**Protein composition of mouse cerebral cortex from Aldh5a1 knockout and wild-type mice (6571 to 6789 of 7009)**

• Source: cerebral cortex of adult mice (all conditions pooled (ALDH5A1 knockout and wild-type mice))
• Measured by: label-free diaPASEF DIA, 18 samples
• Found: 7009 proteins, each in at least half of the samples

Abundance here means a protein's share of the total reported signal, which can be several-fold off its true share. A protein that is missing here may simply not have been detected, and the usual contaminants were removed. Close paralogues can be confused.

| rank | symbol | accession | protein | share (ppm) | detected in |
| --- | --- | --- | --- | --- | --- |
| 6571 | Fnbp4 | Q6ZQ03 | Formin-binding protein 4 | 8.3 | 15/18 |
| 6572 | Rnf216 | P58283 | E3 ubiquitin-protein ligase RNF216 | 8.3 | 17/18 |
| 6573 | Cyp4f37 | Q3V1F1 | Cytochrome P450, family 4, subfamily f, polypeptide 37 | 8.3 | 15/18 |
| 6574 | Zfand2b | Q91X58 | AN1-type zinc finger protein 2B | 8.3 | 18/18 |
| 6575 | Ptprc | P06800 | Receptor-type tyrosine-protein phosphatase C | 8.2 | 11/18 |
| 6576 | Rcan3 | Q9JKK0 | Calcipressin-3 | 8.2 | 12/18 |
| 6577 | Desi1 | Q9CQT7 | Desumoylating isopeptidase 1 | 8.2 | 16/18 |
| 6578 | Mid2 | Q9QUS6 | Probable E3 ubiquitin-protein ligase MID2 | 8.2 | 15/18 |
| 6579 | Ddx19b | Q8BZY3 | RNA helicase | 8.2 | 16/18 |
| 6580 | Parp12 | Q8BZ20 | Protein mono-ADP-ribosyltransferase PARP12 | 8.2 | 16/18 |
| 6581 | Stx18 | Q8VDS8 | Syntaxin-18 | 8.2 | 18/18 |
| 6582 | Coa6 | Q8BGD8 | Cytochrome c oxidase assembly factor 6 homolog | 8.2 | 18/18 |
| 6583 | Fam185a | Q7TPD2 | Protein FAM185A | 8.2 | 18/18 |
| 6584 | Usp34 | Q6ZQ93 | Ubiquitin carboxyl-terminal hydrolase 34 | 8.2 | 18/18 |
| 6585 | Sipa1l2 | Q80TE4 | Signal-induced proliferation-associated 1-like protein 2 | 8.2 | 18/18 |
| 6586 | Lgals3 | P16110 | Galectin-3 | 8.1 | 13/18 |
| 6587 | Cerk | Q8K4Q7 | Ceramide kinase | 8.1 | 15/18 |
| 6588 | Med23 | Q80YQ2 | Mediator of RNA polymerase II transcription subunit 23 | 8.1 | 17/18 |
| 6589 | Dstyk | Q6XUX1 | Dual serine/threonine and tyrosine protein kinase | 8.1 | 15/18 |
| 6590 | Klhl26 | Q8BGY4 | Kelch-like protein 26 | 8.1 | 18/18 |
| 6591 | Ift27 | Q9D0P8 | Intraflagellar transport protein 27 homolog | 8.1 | 18/18 |
| 6592 | Cbln4 | Q8BME9 | Cerebellin-4 | 8.1 | 13/18 |
| 6593 | Clmp | Q8R373 | CXADR-like membrane protein | 8.1 | 18/18 |
| 6594 | Dgcr2 | P98154 | Integral membrane protein DGCR2/IDD | 8 | 14/18 |
| 6595 | Zcchc17 | Q9ESX4 | Zinc finger CCHC domain-containing protein 17 | 8 | 17/18 |
| 6596 | Sox10 | Q04888 | Transcription factor SOX-10 | 8 | 17/18 |
| 6597 | Arhgef28 | P97433 | Rho guanine nucleotide exchange factor 28 | 8 | 16/18 |
| 6598 | Ift56 | Q8BS45 | Intraflagellar transport protein 56 | 8 | 16/18 |
| 6599 | Snx10 | Q9CWT3 | Sorting nexin-10 | 8 | 17/18 |
| 6600 | Fuca2 | Q99KR8 | Plasma alpha-L-fucosidase | 8 | 13/18 |
| 6601 | Ccnt1 | Q9QWV9 | Cyclin-T1 | 8 | 18/18 |
| 6602 | Fam193a | Q8CGI1 | Protein FAM193A | 8 | 15/18 |
| 6603 | Dbh | Q64237 | Dopamine beta-hydroxylase | 8 | 16/18 |
| 6604 | Gmeb2 | P58929 | Glucocorticoid modulatory element-binding protein 2 | 8 | 13/18 |
| 6605 | Pld1 | D6RH77 | Phospholipase | 8 | 16/18 |
| 6606 | Ctdsp1 | P58466 | Carboxy-terminal domain RNA polymerase II polypeptide A small phosphatase 1 | 7.9 | 12/18 |
| 6607 | Amer2 | A0A0R4J030 | APC membrane recruitment protein 2 | 7.9 | 15/18 |
| 6608 | Ttyh2 | Q3TH73 | Protein tweety homolog 2 | 7.9 | 15/18 |
| 6609 | Slc25a33 | Q3TZX3 | Solute carrier family 25 member 33 | 7.9 | 14/18 |
| 6610 | Usp13 | Q5BKP2 | Ubiquitin carboxyl-terminal hydrolase 13 | 7.9 | 17/18 |
| 6611 | Dhx32 | Q8BZS9 | Putative pre-mRNA-splicing factor ATP-dependent RNA helicase DHX32 | 7.9 | 17/18 |
| 6612 | Med1 | Q925J9 | Mediator of RNA polymerase II transcription subunit 1 | 7.9 | 18/18 |
| 6613 | Enpp1 | P06802 | Ectonucleotide pyrophosphatase/phosphodiesterase family member 1 | 7.9 | 13/18 |
| 6614 | Ireb2 | Q811J3 | Iron-responsive element-binding protein 2 | 7.8 | 17/18 |
| 6615 | Ndst1 | Q3UHN9 | Bifunctional heparan sulfate N-deacetylase/N-sulfotransferase 1 | 7.8 | 17/18 |
| 6616 | Pus7 | Q91VU7 | Pseudouridylate synthase 7 homolog | 7.8 | 18/18 |
| 6617 | Pank1 | Q8K4K6 | Pantothenate kinase 1 | 7.8 | 18/18 |
| 6618 | Rftn1 | Q6A0D4 | Raftlin | 7.8 | 18/18 |
| 6619 | Sh3rf3 | Q8C120 | E3 ubiquitin-protein ligase SH3RF3 | 7.8 | 15/18 |
| 6620 | Fibcd1 | A2AV25 | Fibrinogen C domain-containing protein 1 | 7.8 | 18/18 |
| 6621 | Rbm12b2 | Q66JV4 | RNA-binding protein 12B-B | 7.8 | 18/18 |
| 6622 | Aff4 | Q9ESC8 | AF4/FMR2 family member 4 | 7.8 | 16/18 |
| 6623 | Man1b1 | A2AJ15 | Endoplasmic reticulum mannosyl-oligosaccharide 1,2-alpha-mannosidase | 7.7 | 18/18 |
| 6624 | Afg2a | Q3UMC0 | ATPase family gene 2 protein homolog A | 7.7 | 16/18 |
| 6625 | Slc7a2 | P18581 | Cationic amino acid transporter 2 | 7.7 | 15/18 |
| 6626 | Abhd17c | Q8VCV1 | Alpha/beta hydrolase domain-containing protein 17C | 7.7 | 13/18 |
| 6627 | Fat1 | A0A087WRT4 | FAT atypical cadherin 1 | 7.7 | 16/18 |
| 6628 | Gemin2 | Q9CQQ4 | Gem-associated protein 2 | 7.7 | 16/18 |
| 6629 | Trpc4 | Q9QUQ5 | Short transient receptor potential channel 4 | 7.7 | 17/18 |
| 6630 | Tro | Q6DIC6 | Melanoma-associated antigen D1 | 7.7 | 12/18 |
| 6631 | Fez2 | Q6TYB5 | Fasciculation and elongation protein zeta-2 | 7.6 | 15/18 |
| 6632 | Dipk1b | Q99ML4 | Divergent protein kinase domain 1B | 7.6 | 10/18 |
| 6633 | Sphk1 | Q8CI15 | Sphingosine kinase 1 | 7.6 | 11/18 |
| 6634 | Lpcat2 | Q8BYI6 | Lysophosphatidylcholine acyltransferase 2 | 7.6 | 18/18 |
| 6635 | Hmox1 | P14901 | Heme oxygenase 1 | 7.6 | 10/18 |
| 6636 | Mtm1 | Q9Z2C5 | Myotubularin | 7.6 | 17/18 |
| 6637 | Kcna3 | P16390 | Potassium voltage-gated channel subfamily A member 3 | 7.5 | 17/18 |
| 6638 | Appbp2 | Q9DAX9 | Amyloid protein-binding protein 2 | 7.5 | 18/18 |
| 6639 | Gnpnat1 | Q9JK38 | Glucosamine 6-phosphate N-acetyltransferase | 7.5 | 14/18 |
| 6640 | Crhr1 | P35347 | Corticotropin-releasing factor receptor 1 | 7.5 | 17/18 |
| 6641 | Mug1 | P28665 | Murinoglobulin-1 | 7.5 | 12/18 |
| 6642 | Egr3 | P43300 | Early growth response protein 3 | 7.5 | 9/18 |
| 6643 | Itgb2 | P11835 | Integrin beta-2 | 7.5 | 18/18 |
| 6644 | Apaf1 | O88879 | Apoptotic protease-activating factor 1 | 7.5 | 14/18 |
| 6645 | Th | P24529 | Tyrosine 3-monooxygenase | 7.5 | 15/18 |
| 6646 | Tex2 | Q6ZPJ0 | Testis-expressed protein 2 | 7.5 | 18/18 |
| 6647 | Igfbp5 | Q07079 | Insulin-like growth factor-binding protein 5 | 7.4 | 14/18 |
| 6648 | Zbtb47 | E9PZ11 | Zinc finger and BTB domain containing 47 | 7.4 | 15/18 |
| 6649 | Smc6 | Q924W5 | Structural maintenance of chromosomes protein 6 | 7.4 | 18/18 |
| 6650 | Nup188 | Q6ZQH8 | Nucleoporin NUP188 | 7.4 | 18/18 |
| 6651 | Zkscan16 | A2ALW2 | Zinc finger with KRAB and SCAN domains 16 | 7.4 | 16/18 |
| 6652 | Coro6 | Q920M5 | Coronin-6 | 7.4 | 12/18 |
| 6653 | Mepce | Q8K3A9 | 7SK snRNA methylphosphate capping enzyme | 7.4 | 18/18 |
| 6654 | Inhca | Q9DBD0 | Inhibitor of carbonic anhydrase | 7.4 | 11/18 |
| 6655 | Polr2l | P62876 | DNA-directed RNA polymerases I, II, and III subunit RPABC5 | 7.4 | 18/18 |
| 6656 | Cyb5d2 | Q5SSH8 | Neuferricin | 7.4 | 16/18 |
| 6657 | Mzt1 | Q8BUR9 | Mitotic-spindle organizing protein 1 | 7.4 | 17/18 |
| 6658 | Dcxr | Q91X52 | L-xylulose reductase | 7.4 | 17/18 |
| 6659 | Serpinf1 | P97298 | Pigment epithelium-derived factor | 7.3 | 17/18 |
| 6660 | Nxph3 | Q91VX5 | Neurexophilin-3 | 7.3 | 16/18 |
| 6661 | Dcbld2 | Q91ZV3 | Discoidin, CUB and LCCL domain-containing protein 2 | 7.3 | 13/18 |
| 6662 | Med30 | Q9CQI9 | Mediator of RNA polymerase II transcription subunit 30 | 7.3 | 13/18 |
| 6663 | Lrig1 | P70193 | Leucine-rich repeats and immunoglobulin-like domains protein 1 | 7.3 | 15/18 |
| 6664 | Osbpl7 | A2A716 | Oxysterol-binding protein | 7.3 | 14/18 |
| 6665 | Camta2 | Q80Y50 | Calmodulin-binding transcription activator 2 | 7.3 | 16/18 |
| 6666 | Dhx38 | Q80X98 | Pre-mRNA-splicing factor ATP-dependent RNA helicase PRP16 | 7.3 | 18/18 |
| 6667 | Csf1r | P09581 | Macrophage colony-stimulating factor 1 receptor | 7.3 | 18/18 |
| 6668 | Gorasp1 | Q91X51 | Golgi reassembly-stacking protein 1 | 7.3 | 18/18 |
| 6669 | Coprs | Q9CQ13 | Coordinator of PRMT5 and differentiation stimulator | 7.3 | 18/18 |
| 6670 | Ebna1bp2 | Q9D903 | Probable rRNA-processing protein EBP2 | 7.2 | 12/18 |
| 6671 | Rxrb | P28704 | Retinoic acid receptor RXR-beta | 7.2 | 14/18 |
| 6672 | Apoc3 | P33622 | Apolipoprotein C-III | 7.2 | 14/18 |
| 6673 | Slc4a2 | P13808 | Anion exchange protein 2 | 7.2 | 15/18 |
| 6674 | Pdf | S4R2K0 | Peptide deformylase, mitochondrial | 7.2 | 15/18 |
| 6675 | Noa1 | Q9JJG9 | Nitric oxide-associated protein 1 | 7.2 | 14/18 |
| 6676 | Ift81 | O35594 | Intraflagellar transport protein 81 homolog | 7.2 | 17/18 |
| 6677 | Heatr1 | G3X9B1 | HEAT repeat-containing protein 1 | 7.2 | 15/18 |
| 6678 | Srebf2 | Q3U1N2 | Sterol regulatory element-binding protein 2 | 7.1 | 12/18 |
| 6679 | Usp38 | Q8BW70 | Ubiquitin carboxyl-terminal hydrolase 38 | 7.1 | 15/18 |
| 6680 | Dennd4c | A6H8H2 | DENN domain-containing protein 4C | 7.1 | 18/18 |
| 6681 | Trub1 | Q8C0D0 | Pseudouridylate synthase TRUB1 | 7.1 | 17/18 |
| 6682 | Map3k4 | O08648 | Mitogen-activated protein kinase kinase kinase 4 | 7.1 | 18/18 |
| 6683 | Golt1b | Q9CR60 | Vesicle transport protein GOT1B | 7.1 | 9/18 |
| 6684 | Vwf | Q8CIZ8 | von Willebrand factor | 7.1 | 18/18 |
| 6685 | Ddx41 | Q91VN6 | Probable ATP-dependent RNA helicase DDX41 | 7.1 | 13/18 |
| 6686 | Exosc1 | Q9DAA6 | Exosome complex component CSL4 | 7.1 | 16/18 |
| 6687 | Brd2 | Q7JJ13 | Bromodomain-containing protein 2 | 7.1 | 18/18 |
| 6688 | Rigi | Q6Q899 | Antiviral innate immune response receptor RIG-I | 7 | 12/18 |
| 6689 | Ppwd1 | Q8CEC6 | Peptidylprolyl isomerase domain and WD repeat-containing protein 1 | 7 | 16/18 |
| 6690 | Znf330 | Q922H9 | Zinc finger protein 330 | 7 | 18/18 |
| 6691 | Rlig1 | Q8BHN7 | RNA ligase 1 | 7 | 16/18 |
| 6692 | Nol8 | Q3UHX0 | Nucleolar protein 8 | 7 | 18/18 |
| 6693 | Dpf1 | Q9QX66 | Zinc finger protein neuro-d4 | 7 | 17/18 |
| 6694 | Lbr | Q3U9G9 | Delta(14)-sterol reductase LBR | 7 | 18/18 |
| 6695 | Klhdc4 | Q921I2 | Kelch domain-containing protein 4 | 7 | 18/18 |
| 6696 | Gprasp2 | Q8BUY8 | G-protein coupled receptor-associated sorting protein 2 | 7 | 18/18 |
| 6697 | Sh3rf1 | Q69ZI1 | E3 ubiquitin-protein ligase SH3RF1 | 7 | 18/18 |
| 6698 | Rsrc1 | Q9DBU6 | Serine/Arginine-related protein 53 | 7 | 15/18 |
| 6699 | Mphosph8 | Q3TYA6 | M-phase phosphoprotein 8 | 7 | 15/18 |
| 6700 | Sap130 | Q8BIH0 | Histone deacetylase complex subunit SAP130 | 6.9 | 16/18 |
| 6701 | Ccdc134 | Q8C7V8 | Coiled-coil domain-containing protein 134 | 6.9 | 17/18 |
| 6702 | Rnaseh2c | Q9CQ18 | Ribonuclease H2 subunit C | 6.9 | 12/18 |
| 6703 | Rchy1 | Q9CR50 | RING finger and CHY zinc finger domain-containing protein 1 | 6.9 | 17/18 |
| 6704 | Ercc1 | P07903 | DNA excision repair protein ERCC-1 | 6.9 | 18/18 |
| 6705 | Vstm2a | Q8R0A6 | V-set and transmembrane domain-containing protein 2A | 6.9 | 17/18 |
| 6706 | Qrich1 | Q3UA37 | Transcriptional regulator QRICH1 | 6.9 | 18/18 |
| 6707 | Rpusd3 | Q14AI6 | Mitochondrial mRNA pseudouridine synthase Rpusd3 | 6.8 | 16/18 |
| 6708 | Impa2 | Q91UZ5 | Inositol monophosphatase 2 | 6.8 | 16/18 |
| 6709 | Inpp5e | Q9JII1 | Phosphatidylinositol polyphosphate 5-phosphatase type IV | 6.8 | 15/18 |
| 6710 | Lrrk2 | Q5S006 | Leucine-rich repeat serine/threonine-protein kinase 2 | 6.8 | 18/18 |
| 6711 | Rnaset2a/Rnaset2b | C0HKG5 | Ribonuclease T2-A | 6.8 | 17/18 |
| 6712 | Znf346 | Q9R0B7 | Zinc finger protein 346 | 6.8 | 18/18 |
| 6713 | Baiap3 | Q80TT2 | BAI1-associated protein 3 | 6.8 | 14/18 |
| 6714 | Nol4 | E9Q947 | Nucleolar protein 4 | 6.8 | 15/18 |
| 6715 | Aldh3b1 | Q80VQ0 | Aldehyde dehydrogenase family 3 member B1 | 6.8 | 15/18 |
| 6716 | Wdr19 | Q3UGF1 | WD repeat-containing protein 19 | 6.8 | 17/18 |
| 6717 | Nifk | Q91VE6 | MKI67 FHA domain-interacting nucleolar phosphoprotein | 6.7 | 16/18 |
| 6718 | Cachd1 | Q6PDJ1 | VWFA and cache domain-containing protein 1 | 6.7 | 10/18 |
| 6719 | Rbbp6 | A0A338P6W1 | E3 ubiquitin-protein ligase RBBP6 | 6.7 | 18/18 |
| 6720 | Asb13 | Q8VBX0 | Ankyrin repeat and SOCS box protein 13 | 6.7 | 18/18 |
| 6721 | Agbl4 | Q09LZ8 | Cytosolic carboxypeptidase 6 | 6.7 | 18/18 |
| 6722 | Syt10 | Q9R0N4 | Synaptotagmin-10 | 6.7 | 17/18 |
| 6723 | Entpd6 | Q3U0P5 | Ectonucleoside triphosphate diphosphohydrolase 6 | 6.7 | 16/18 |
| 6724 | Stat6 | P52633 | Signal transducer and transcription activator 6 | 6.7 | 15/18 |
| 6725 | Pds5a | Q6A026 | Sister chromatid cohesion protein PDS5 homolog A | 6.7 | 18/18 |
| 6726 | Zfyve27 | Q3TXX3 | Protrudin | 6.7 | 18/18 |
| 6727 | Ric1 | Q69ZJ7 | Guanine nucleotide exchange factor subunit RIC1 | 6.6 | 12/18 |
| 6728 | Zc3h12b | G3X9I7 | Zinc finger CCCH-type containing 12B | 6.6 | 16/18 |
| 6729 | Slc16a3 | P57787 | Monocarboxylate transporter 4 | 6.6 | 13/18 |
| 6730 | TCAIM | Q66JZ4 | T-cell activation inhibitor, mitochondrial | 6.6 | 14/18 |
| 6731 | Nuak1 | Q641K5 | NUAK family SNF1-like kinase 1 | 6.6 | 15/18 |
| 6732 | Acvr2a | P27038 | Activin receptor type-2A | 6.6 | 12/18 |
| 6733 | Med25 | Q8VCB2 | Mediator of RNA polymerase II transcription subunit 25 | 6.6 | 14/18 |
| 6734 | Pde4dip | E9Q1A0 | Phosphodiesterase 4D interacting protein (myomegalin) | 6.5 | 18/18 |
| 6735 | Ormdl1 | Q921I0 | ORM1-like protein 1 | 6.5 | 14/18 |
| 6736 | Fmo5 | P97872 | Flavin-containing monooxygenase 5 | 6.5 | 12/18 |
| 6737 | Map3k7 | Q62073 | Mitogen-activated protein kinase kinase kinase 7 | 6.5 | 18/18 |
| 6738 | Enc1 | O35709 | Ectoderm-neural cortex protein 1 | 6.4 | 18/18 |
| 6739 | Epha7 | Q61772 | Ephrin type-A receptor 7 | 6.4 | 18/18 |
| 6740 | Ccnl1 | Q52KE7 | Cyclin-L1 | 6.4 | 17/18 |
| 6741 | Fbxo38 | Q8BMI0 | F-box only protein 38 | 6.4 | 17/18 |
| 6742 | Tspan33 | Q8R3S2 | Tetraspanin-33 | 6.4 | 18/18 |
| 6743 | Tbc1d8b | A3KGB4 | TBC1 domain family member 8B | 6.4 | 18/18 |
| 6744 | Mtfmt | Q9D799 | Methionyl-tRNA formyltransferase, mitochondrial | 6.3 | 12/18 |
| 6745 | Grwd1 | Q810D6 | Glutamate-rich WD repeat-containing protein 1 | 6.3 | 11/18 |
| 6746 | Orai1 | Q8BWG9 | Calcium release-activated calcium channel protein 1 | 6.3 | 16/18 |
| 6747 | Dido1 | Q8C9B9 | Death-inducer obliterator 1 | 6.3 | 18/18 |
| 6748 | Alg6 | Q3TAE8 | Dolichyl pyrophosphate Man9GlcNAc2 alpha-1,3-glucosyltransferase | 6.2 | 14/18 |
| 6749 | Ltbp4 | Q8K4G1 | Latent-transforming growth factor beta-binding protein 4 | 6.2 | 10/18 |
| 6750 | Trmt1l | A2RSY6 | tRNA (guanine(27)-N(2))-dimethyltransferase | 6.2 | 14/18 |
| 6751 | Slc35g2 | D3YVE8 | Solute carrier family 35 member G2 | 6.2 | 14/18 |
| 6752 | Prorsd1 | Q9D820 | Prolyl-tRNA synthetase associated domain-containing protein 1 | 6.2 | 12/18 |
| 6753 | Slc7a6 | Q8BGK6 | Y+L amino acid transporter 2 | 6.2 | 17/18 |
| 6754 | Pik3ip1 | Q7TMJ8 | Phosphoinositide-3-kinase-interacting protein 1 | 6.2 | 11/18 |
| 6755 | Sema6a | O35464 | Semaphorin-6A | 6.2 | 17/18 |
| 6756 | Ndc1 | Q8VCB1 | Nucleoporin NDC1 | 6.2 | 13/18 |
| 6757 | Pold1 | P52431 | DNA polymerase delta catalytic subunit | 6.1 | 9/18 |
| 6758 | Dpagt1 | P42867 | UDP-N-acetylglucosamine--dolichyl-phosphate N-acetylglucosaminephosphotransferase | 6.1 | 14/18 |
| 6759 | Tepsin | Q3U3N6 | AP-4 complex accessory subunit Tepsin | 6.1 | 17/18 |
| 6760 | Pes1 | Q9EQ61 | Pescadillo homolog | 6.1 | 13/18 |
| 6761 | Wtap | Q9ER69 | Pre-mRNA-splicing regulator WTAP | 6.1 | 15/18 |
| 6762 | Cryab | P23927 | Alpha-crystallin B chain | 6.1 | 12/18 |
| 6763 | Tcf20 | Q9EPQ8 | Transcription factor 20 | 6.1 | 18/18 |
| 6764 | Cep68 | Q8C0D9 | Centrosomal protein of 68 kDa | 6 | 16/18 |
| 6765 | Gabrg1 | Q9R0Y8 | Gamma-aminobutyric acid receptor subunit gamma-1 | 6 | 10/18 |
| 6766 | Scyl3 | Q9DBQ7 | Protein-associating with the carboxyl-terminal domain of ezrin | 6 | 15/18 |
| 6767 | Tm2d2 | Q8R0I4 | TM2 domain-containing protein 2 | 6 | 16/18 |
| 6768 | Med11 | Q9D8C6 | Mediator of RNA polymerase II transcription subunit 11 | 6 | 17/18 |
| 6769 | Ubxn2a | Q99KJ0 | UBX domain-containing protein 2A | 6 | 15/18 |
| 6770 | Lyst | G5E8Q0 | Lysosomal-trafficking regulator | 5.9 | 18/18 |
| 6771 | Pex16 | Q91XC9 | Peroxisomal membrane protein PEX16 | 5.9 | 16/18 |
| 6772 | Ap5z1 | Q3U829 | AP-5 complex subunit zeta-1 | 5.9 | 18/18 |
| 6773 | Map3k13 | Q1HKZ5 | Mitogen-activated protein kinase kinase kinase 13 | 5.9 | 18/18 |
| 6774 | Ints8 | Q80V86 | Integrator complex subunit 8 | 5.9 | 13/18 |
| 6775 | Metap1d | Q9CPW9 | Methionine aminopeptidase 1D, mitochondrial | 5.9 | 14/18 |
| 6776 | Pom121 | Q8K3Z9 | Nuclear envelope pore membrane protein POM 121 | 5.9 | 18/18 |
| 6777 | Rhbdf1 | Q6PIX5 | Inactive rhomboid protein 1 | 5.9 | 13/18 |
| 6778 | Dsp | E9Q557 | Desmoplakin | 5.9 | 9/18 |
| 6779 | Sipa1l3 | G3X9J0 | Signal-induced proliferation-associated 1-like protein 3 | 5.8 | 18/18 |
| 6780 | Polr2d | Q9D7M8 | DNA-directed RNA polymerase II subunit RPB4 | 5.8 | 14/18 |
| 6781 | Ttll7 | A4Q9F0 | Tubulin polyglutamylase TTLL7 | 5.8 | 17/18 |
| 6782 | Tmem271rt | A0A1Y7VLQ2 | Transmembrane 217, retrotransposed | 5.8 | 11/18 |
| 6783 | Shprh | Q7TPQ3 | E3 ubiquitin-protein ligase SHPRH | 5.7 | 13/18 |
| 6784 | Slc19a1 | P41438 | Reduced folate transporter | 5.7 | 11/18 |
| 6785 | Gstt2 | Q61133 | Glutathione S-transferase theta-2 | 5.7 | 12/18 |
| 6786 | Ark2n | Q8BH50 | Protein ARK2N | 5.7 | 18/18 |
| 6787 | Chuk | Q60680 | Inhibitor of nuclear factor kappa-B kinase subunit alpha | 5.7 | 14/18 |
| 6788 | Ednrb | P48302 | Endothelin receptor type B | 5.7 | 14/18 |
| 6789 | Pwwp3a | Q6DID5 | PWWP domain-containing DNA repair factor 3A | 5.7 | 13/18 |